**EGM_07988 (Anion exchange protein) in Macaca fascicularis**

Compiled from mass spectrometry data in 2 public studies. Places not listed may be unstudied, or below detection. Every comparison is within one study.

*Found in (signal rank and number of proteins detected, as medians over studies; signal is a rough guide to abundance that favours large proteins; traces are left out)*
liver  rank 960 of 4300 (1 study)
spinal cord  rank 1500 of 5200 (1 study)
cerebral cortex  rank 2800 of 5300 (1 study)